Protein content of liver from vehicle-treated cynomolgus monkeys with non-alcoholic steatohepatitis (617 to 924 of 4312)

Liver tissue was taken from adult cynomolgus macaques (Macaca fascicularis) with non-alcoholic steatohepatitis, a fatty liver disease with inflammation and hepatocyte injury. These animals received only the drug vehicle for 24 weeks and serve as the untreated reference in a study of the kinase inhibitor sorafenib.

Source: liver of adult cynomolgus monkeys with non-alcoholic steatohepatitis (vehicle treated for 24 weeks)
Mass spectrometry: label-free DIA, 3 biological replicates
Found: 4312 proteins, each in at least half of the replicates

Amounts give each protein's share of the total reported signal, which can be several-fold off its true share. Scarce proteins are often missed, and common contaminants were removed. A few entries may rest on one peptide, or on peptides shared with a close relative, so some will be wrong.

A0A2K5TZE8 Aldo_ket_red domain-containing protein [0.018%]
DECR2 Uncharacterized protein [0.018%]
A0A2K5WXH4 Actin-related protein 2/3 complex subunit 3 [0.018%]
APOC3 Apolipoprotein C-III [0.018%]
EGM_10232 Ribosomal_S7 domain-containing protein [0.018%]
TIMM13 zf-Tim10_DDP domain-containing protein [0.018%]
NCL Nucleolin [0.018%]
KMO Kynurenine 3-monooxygenase [0.018%]
GCLC Uncharacterized protein [0.018%]
EGM_01184 T-complex protein 1 subunit gamma [0.018%]
EGM_00931 Choline/ethanolaminephosphotransferase 1 [0.018%]
A0A2K5U0D5 Heterogeneous nuclear ribonucleoproteins A2/B1 [0.018%]
CSTB Cystatin domain-containing protein [0.018%]
FDX1 2Fe-2S ferredoxin-type domain-containing protein [0.018%]
RTN4 Reticulon [0.018%]
DDB1 CPSF_A domain-containing protein [0.017%]
A0A2K5VD82 Uncharacterized protein [0.017%]
CTH Cystathionine gamma-lyase [0.017%]
RPL35A Large ribosomal subunit protein eL33 [0.017%]
EGM_17800 Enoyl-CoA hydratase domain-containing protein 3, mitochondrial [0.017%]
EGM_08726 MR_MLE domain-containing protein [0.017%]
A0A2K5TJD4 Ribosomal_L18_c domain-containing protein [0.017%]
EGM_18512 Arylsulfatase D [0.017%]
EGM_03582 Ras-related protein Rab-7a [0.017%]
APOA2 Apolipoprotein A-II [0.017%]
ABCD3 Uncharacterized protein [0.017%]
Tmem97 Sigma intracellular receptor 2 [0.017%]
COTL1 ADF-H domain-containing protein [0.017%]
GYS1 Glycogen [starch] synthase [0.017%]
SPTBN1 Spectrin beta chain [0.017%]
ISYNA1 Inositol-3-phosphate synthase 1 [0.017%]
EGM_04517 LMWPc domain-containing protein [0.017%]
ACTA2 Uncharacterized protein [0.017%]
RPL24 Large ribosomal subunit protein eL24 [0.017%]
OPLAH Uncharacterized protein [0.017%]
I7GHJ0 Elongation factor 1-beta [0.017%]
RPN2 Dolichyl-diphosphooligosaccharide--protein glycosyltransferase subunit 2 [0.017%]
SSR1 Uncharacterized protein [0.017%]
RFNG Uncharacterized protein [0.017%]
RTN3 Reticulon [0.017%]
ECH1 Uncharacterized protein [0.017%]
PSMA3 Proteasome subunit alpha type [0.017%]
PKM Pyruvate kinase [0.017%]
Q25PV7 Macaca fascicularis brain cDNA clone: QbsB-10656, similar to human ribosomal protein S19 (RPS19), mRNA, RefSeq: NM_001022.2 [0.017%]
A0A2K5WBE9 6-phosphogluconate dehydrogenase, decarboxylating [0.017%]
SYNCRIP Synaptotagmin binding cytoplasmic RNA interacting protein [0.017%]
UOX Uricase [0.017%]
A0A2K5U9G3 5-hydroxyisourate hydrolase [0.017%]
FERMT3 PH domain-containing protein [0.016%]
CNDP2 M20_dimer domain-containing protein [0.016%]
A0A2K5TZ27 Uncharacterized protein [0.016%]
EGM_00344 NAD(P)-bd_dom domain-containing protein [0.016%]
GSTP1 Glutathione S-transferase P1 [0.016%]
A0A2K5TPE4 Large ribosomal subunit protein uL22 [0.016%]
EGM_08988 Leukocyte activation antigen M6 [0.016%]
CTNNA1 Uncharacterized protein [0.016%]
A0A2K5WH47 Oligosaccharyltransferase complex subunit [0.016%]
CYP2C75 Cytochrome P450 2C75 [0.016%]
CES2 Carboxylic ester hydrolase [0.016%]
SERPINC1 SERPIN domain-containing protein [0.016%]
KHK PfkB domain-containing protein [0.016%]
EGM_12063 Pribosyltran domain-containing protein [0.016%]
ANXA4 Annexin [0.016%]
Q25NH6 RRM domain-containing protein [0.016%]
EGM_20357 Peroxisomal 3,2-trans-enoyl-CoA isomerase [0.016%]
SEC31A WD_REPEATS_REGION domain-containing protein [0.016%]
APOC2 Apolipoprotein C-II [0.016%]
I7GJV7 Very-long-chain (3R)-3-hydroxyacyl-CoA dehydratase [0.016%]
RAB2A Ras-related protein Rab-2A [0.015%]
Q4R6D8 Proteasome subunit alpha type [0.015%]
FTCD Uncharacterized protein [0.015%]
EGM_02444 Catechol O-methyltransferase [0.015%]
EGM_14318 Protein DB83 [0.015%]
SNRPD3 Small nuclear ribonucleoprotein Sm D3 [0.015%]
ATP5ME ATP synthase membrane subunit e [0.015%]
RPL30 Large ribosomal subunit protein eL30 [0.015%]
G7Q2K8 NADH dehydrogenase [ubiquinone] 1 beta subcomplex subunit 11, mitochondrial [0.015%]
EGM_16431 Dolichyl-diphosphooligosaccharide--protein glycosyltransferase subunit DAD1 [0.015%]
EGM_20766 Large ribosomal subunit protein eL34 [0.015%]
EGM_19317 Biglycan [0.015%]
AKR1B1 Aldo_ket_red domain-containing protein [0.015%]
TLN1 Uncharacterized protein [0.015%]
CLIC1 Chloride intracellular channel protein [0.015%]
DLD Dihydrolipoyl dehydrogenase, mitochondrial [0.015%]
EGM_16024 Annexin [0.015%]
EGM_20148 Histone H2B [0.015%]
P21767 Hemoglobin subunit alpha-A/Q/R/T [0.015%]
KYNU Kynureninase [0.015%]
CPOX Uncharacterized protein [0.015%]
G7PA69 Small ribosomal subunit protein uS14 [0.015%]
ENOSF1 MR_MLE domain-containing protein [0.015%]
LTF Uncharacterized protein [0.015%]
PDXP Galectin [0.015%]
LRPPRC PPR_long domain-containing protein [0.015%]
APCS Pentaxin [0.015%]
CYP2A24 Cytochrome P450 [0.015%]
FUCA1 Alpha-L-fucosidase [0.015%]
LDHB L-lactate dehydrogenase B chain [0.015%]
ACSF2 Medium-chain acyl-CoA ligase ACSF2, mitochondrial [0.015%]
A0A2K5X0P1 TPR_REGION domain-containing protein [0.015%]
EGM_00603 Thioredoxin domain-containing protein [0.014%]
TUBB Tubulin beta chain [0.014%]
HAGH Hydroxyacylglutathione hydrolase, mitochondrial [0.014%]
LYPLA1 Abhydrolase_2 domain-containing protein [0.014%]
A0A2K5VWU3 Mannose-P-dolichol utilization defect 1 [0.014%]
SURF4 Uncharacterized protein [0.014%]
A0A2K5UUS7 Uncharacterized protein [0.014%]
EGM_11099 Nudix hydrolase domain-containing protein [0.014%]
ABCB11 Uncharacterized protein [0.014%]
EGM_16793 nucleoside diphosphate phosphatase [0.014%]
PRSS53 VKc domain-containing protein [0.014%]
EGM_04289 MGS domain-containing protein [0.014%]
EGM_14780 4Fe-4S ferredoxin-type domain-containing protein [0.014%]
NUDT3 Nudix hydrolase domain-containing protein [0.014%]
RPS23 Uncharacterized protein [0.014%]
UGT2A3 UDP-glucuronosyltransferase [0.014%]
LMAN1 L-type lectin-like domain-containing protein [0.014%]
G7PZT1 6-phosphogluconolactonase [0.014%]
EIF5A Eukaryotic translation initiation factor 5A [0.014%]
NAGA Alpha-galactosidase [0.014%]
SLC25A1 Uncharacterized protein [0.014%]
C4BPA Uncharacterized protein [0.014%]
CLTA Clathrin light chain [0.014%]
STEAP3 Uncharacterized protein [0.014%]
EGM_10805 Histidine-rich glycoprotein [0.014%]
EGM_04885 Poly(rC) binding protein 1 [0.014%]
AADAC Uncharacterized protein [0.013%]
G7PHT5 Bax inhibitor 1 [0.013%]
A0A2K5VYJ1 Succinate dehydrogenase cytochrome b560 subunit, mitochondrial [0.013%]
EGM_08462 L-plastin [0.013%]
A0A2K5WIF5 GLOBIN domain-containing protein [0.013%]
EGM_10251 Aamy domain-containing protein [0.013%]
EGM_17448 Carbonic anhydrase 1 [0.013%]
CRAT Carn_acyltransf domain-containing protein [0.013%]
EGM_19109 Purine nucleoside phosphorylase [0.013%]
EGM_19144 Lysosome-associated membrane glycoprotein 2 [0.013%]
UGT2A2 UDP glucuronosyltransferase family 2 member A2 [0.013%]
A0A2K5X425 40S ribosomal protein S27 [0.013%]
Q4R4J8 Brain cDNA, clone: QtrA-10238, similar to human peroxisomal long-chain acyl-coA thioesterase (ZAP128),mRNA, RefSeq: NM_006821.3 [0.013%]
EGM_14388 Genethonin-1 [0.013%]
G7Q0Q6 Acyl carrier protein [0.013%]
EGM_15374 Cytochrome b-c1 complex subunit 8 [0.013%]
PROSC Pyridoxal phosphate homeostasis protein [0.013%]
A0A2K5VJL2 Gamma-butyrobetaine dioxygenase [0.013%]
XYLB Uncharacterized protein [0.013%]
Q4R4W6 Brain cDNA, clone: QtrA-12443, similar to human ubiquinol-cytochrome c reductase core protein II(UQCRC2) [0.013%]
NDUFV1 NADH dehydrogenase [ubiquinone] flavoprotein 1, mitochondrial [0.013%]
EGM_01497 Small nuclear ribonucleoprotein E [0.013%]
ACSS3 Uncharacterized protein [0.013%]
EGM_15410 Transforming growth factor-beta-induced protein ig-h3 [0.013%]
RRBP1 Rib_recp_KP_reg domain-containing protein [0.013%]
I7GEM6 Macaca fascicularis brain cDNA clone: QtrA-15949, similar to human RAB11B, member RAS oncogene family (RAB11B), mRNA, RefSeq: NM_004218.1 [0.013%]
EGM_05227 UDP-glucose ceramide glucosyltransferase-like 1 [0.013%]
EDC4 WD_REPEATS_REGION domain-containing protein [0.013%]
NAXD ATP-dependent (S)-NAD(P)H-hydrate dehydratase [0.013%]
FECH Ferrochelatase [0.013%]
STIP1 Stress-induced-phosphoprotein 1 [0.013%]
EGM_14390 Lysosome membrane protein II [0.013%]
GNAI2 Guanine nucleotide-binding protein G(i) subunit alpha-2 [0.013%]
RPLP2 Macaca fascicularis brain cDNA clone: QbsB-10664, similar to human ribosomal protein, large P2 (RPLP2), mRNA, RefSeq: NM_001004.2 [0.013%]
CTNNB1 Uncharacterized protein [0.013%]
GSTZ1 Glutathione transferase zeta 1 [0.013%]
UQCRB Cytochrome b-c1 complex subunit 7 [0.013%]
A0A2K5USX2 Coatomer subunit beta' [0.012%]
NDRG2 Protein NDRG2 [0.012%]
RPL38 Large ribosomal subunit protein eL38 [0.012%]
PXMP2 Uncharacterized protein [0.012%]
RAB18 Macaca fascicularis brain cDNA clone: QmoA-12373, similar to human RAB18, member RAS oncogene family (RAB18), mRNA, RefSeq: NM_021252.3 [0.012%]
THOC7 Uncharacterized protein [0.012%]
RPL27 Large ribosomal subunit protein eL27 [0.012%]
EGM_09275 Transmembrane protein 205 [0.012%]
MICALL1 Uncharacterized protein [0.012%]
EGM_05163 AA_TRNA_LIGASE_II domain-containing protein [0.012%]
OGDH 2-oxoglutarate dehydrogenase complex component E1 [0.012%]
EGM_06298 Hypoxia up-regulated protein 1 [0.012%]
YWHAG 14_3_3 domain-containing protein [0.012%]
FLNA Uncharacterized protein [0.012%]
GALK1 Uncharacterized protein [0.012%]
EGM_20698 Peroxiredoxin-like 2A [0.012%]
EGM_03738 Mevalonate kinase [0.012%]
UBE2D3 Ubiquitin-conjugating enzyme E2 D3 [0.012%]
EGM_06383 Dolichyl-diphosphooligosaccharide--protein glycosyltransferase subunit STT3A [0.012%]
ARCN1 Coatomer subunit delta [0.012%]
EGM_18050 Vinculin [0.012%]
EGM_02358 Putative hydrolase RBBP9 [0.012%]
MLEC Malectin domain-containing protein [0.012%]
FAM162A Uncharacterized protein [0.012%]
EGM_19330 Translocon-associated protein subunit delta [0.012%]
DHRS7 Uncharacterized protein [0.012%]
EGM_12759 Paraoxonase [0.012%]
YWHAB 14-3-3 protein beta/alpha [0.012%]
CAPZB F-actin-capping protein subunit beta [0.012%]
EGM_03390 SPRY domain-containing protein 4 [0.012%]
SPG11 Spatacsin_C domain-containing protein [0.012%]
CCT2 T-complex protein 1 subunit beta [0.012%]
G7P885 Zinc-hook domain-containing protein [0.012%]
EGM_04363 AMP-binding domain-containing protein [0.012%]
EGM_01395 60S ribosomal protein L36 [0.012%]
G7PBP9 6.8 kDa mitochondrial proteolipid [0.012%]
GLOD4 Uncharacterized protein [0.012%]
RPL10 Large ribosomal subunit protein uL16 [0.012%]
EGM_02124 Myosin regulatory light chain 9 [0.012%]
EGM_08691 NADH dehydrogenase [ubiquinone] flavoprotein 2, mitochondrial [0.012%]
PPP1CA Serine/threonine-protein phosphatase [0.012%]
NAAA Uncharacterized protein [0.012%]
VTN SMB domain-containing protein [0.012%]
EGM_06262 SGNH_hydro domain-containing protein [0.012%]
EGM_20522 Small ribosomal subunit protein eS28 [0.012%]
PSMB6 Proteasome subunit beta [0.011%]
CPPED1 Metallophos domain-containing protein [0.011%]
MYH11 Uncharacterized protein [0.011%]
CRTAP Uncharacterized protein [0.011%]
ATP12A Sodium/potassium-transporting ATPase subunit alpha [0.011%]
PLIN5 Perilipin [0.011%]
A0A2K5WA23 T-complex protein 1 subunit alpha [0.011%]
EGM_19907 Proteasome subunit beta [0.011%]
EGM_02777 POTRA domain-containing protein [0.011%]
CORO1C Coronin [0.011%]
IQGAP2 Uncharacterized protein [0.011%]
UBE2V1 UBIQUITIN_CONJUGAT_2 domain-containing protein [0.011%]
NEDD4 E3 ubiquitin-protein ligase [0.011%]
SIRT3 NAD-dependent protein deacetylase [0.011%]
TPT1 TCTP domain-containing protein [0.011%]
AKR7A2 Aldo_ket_red domain-containing protein [0.011%]
G7PEY1 C-type lectin domain-containing protein [0.011%]
D2HGDH FAD-binding PCMH-type domain-containing protein [0.011%]
ATP1A1 Sodium/potassium-transporting ATPase subunit alpha [0.011%]
EGM_05674 Prothrombin [0.011%]
EGM_08079 Beta-2-glycoprotein 1 [0.011%]
A0A2K5TXL4 Peptidyl-prolyl cis-trans isomerase E [0.011%]
EGM_08353 60S ribosomal protein L21 [0.011%]
B2M Beta-2-microglobulin [0.011%]
USP5 Ubiquitin carboxyl-terminal hydrolase [0.011%]
ITGA1 VWFA domain-containing protein [0.011%]
IPO4 Importin N-terminal domain-containing protein [0.011%]
TTBK2 Uncharacterized protein [0.011%]
EGM_20137 GST C-terminal domain-containing protein [0.011%]
CCT7 T-complex protein 1 subunit eta [0.011%]
A0A2K5X277 WD_REPEATS_REGION domain-containing protein [0.011%]
AEBP1 F5/8 type C domain-containing protein [0.011%, detected in 2 of 3]
AP2M1 AP-2 complex subunit mu [0.011%]
GFPT1 Uncharacterized protein [0.011%]
IGKC Immunoglobulin kappa constant [0.011%]
TMED5 GOLD domain-containing protein [0.011%]
EGM_10722 SAC domain-containing protein [0.011%]
MOGS Uncharacterized protein [0.011%]
G8F601 Metallothionein [0.011%]
EGM_11538 Acyl-coenzyme A synthetase ACSM3, mitochondrial [0.011%]
HSPG2 Uncharacterized protein [0.011%]
EGM_06836 UDP-GlcNAc-2-epimerase/ManAc kinase [0.011%]
EGM_03608 Decorin [0.011%]
EGM_02900 NADH-ubiquinone oxidoreductase 39 kDa subunit [0.011%]
G7P8S6 Small nuclear ribonucleoprotein G [0.011%]
RPS26 Small ribosomal subunit protein eS26 [0.011%]
XRCC5 Uncharacterized protein [0.011%]
PRDX4 Thioredoxin domain-containing protein [0.011%]
EGM_11989 Glycine cleavage system H protein [0.011%]
COX7A1 Uncharacterized protein [0.01%]
TMEM109 Uncharacterized protein [0.01%]
A0A2K5TSQ1 Interleukin enhancer-binding factor 2 [0.01%]
EGM_03365 Ras-related protein Rab-5B [0.01%]
CPVL Carboxypeptidase [0.01%]
A0A2K5UA32 Pribosyltran_N domain-containing protein [0.01%]
RPS6 Small ribosomal subunit protein eS6 [0.01%]
EGM_01504 LRRNT domain-containing protein [0.01%]
EGM_10385 NADH dehydrogenase [ubiquinone] 1 beta subcomplex subunit 4 [0.01%]
NDUFB9 Uncharacterized protein [0.01%]
ARPC5L Actin-related protein 2/3 complex subunit 5 [0.01%]
CAP1 Adenylyl cyclase-associated protein 1 [0.01%]
SNX3 PX domain-containing protein [0.01%]
NIT1 CN hydrolase domain-containing protein [0.01%]
TUBA4A Tubulin alpha-4A chain [0.01%]
A0A2K5U1N3 Uncharacterized protein [0.01%]
EGM_11431 NmrA-like family domain-containing protein 1 [0.01%]
NDUFB10 Uncharacterized protein [0.01%]
GPHN Molybdopterin molybdenumtransferase [0.01%]
A0A2K5WH77 MFS domain-containing protein [0.01%]
EGM_11465 Calcium-regulated heat-stable protein of 24 kDa [0.01%]
CTSZ Pept_C1 domain-containing protein [0.01%]
NAPA Macaca fascicularis brain cDNA clone: QbsB-10961, similar to human N-ethylmaleimide-sensitive factor attachment protein,alpha (NAPA), mRNA, RefSeq: NM_003827.1 [0.01%]
HDLBP Uncharacterized protein [0.01%]
CYP4F11 Cytochrome P450 family 4 subfamily F member 11 [0.01%]
EGM_13024 Single stranded DNA binding protein 1 [0.01%]
ISOC2 Isochorismatase domain-containing protein 2 [0.01%]
EGM_13439 RNA helicase [0.01%]
ASAH1 Acid ceramidase [0.01%]
EGM_16746 S1 motif domain-containing protein [0.01%]
EIF3C Eukaryotic translation initiation factor 3 subunit C [0.01%]
EGM_11047 FABP domain-containing protein [0.01%]
CD81 Tetraspanin [0.01%]
MAT2B Methionine adenosyltransferase 2 subunit beta [0.0099%]
GPNMB PKD domain-containing protein [0.0099%]
G7PWY3 60S ribosomal protein L18a [0.0098%]
ITGB1 Integrin beta [0.0098%]
HM13 Uncharacterized protein [0.0098%]
NUTF2 Macaca fascicularis brain cDNA clone: QflA-20976, similar to human nuclear transport factor 2 (NUTF2), mRNA, RefSeq: NM_005796.1 [0.0098%]
EGM_16542 ADF-H domain-containing protein [0.0098%]
RPL13A 60S ribosomal protein L13a [0.0098%]
PSMC2 26S proteasome regulatory subunit 7 [0.0098%]
EGM_16838 Maleylacetoacetate isomerase [0.0098%, detected in 2 of 3]
A0A2K5WA25 Mitochondrial import receptor subunit TOM20 homolog [0.0097%]
EGM_10441 Urocanate hydratase [0.0097%]
DAO D-amino-acid oxidase [0.0097%]
NME3 Nucleoside diphosphate kinase [0.0097%]
A0A2K5U1N8 Chaperonin containing TCP1 subunit 6A [0.0097%]
EGM_11113 2-hydroxyacyl-CoA lyase 1 [0.0096%]
RHOC Uncharacterized protein [0.0096%]
GPT Aminotran_1_2 domain-containing protein [0.0096%]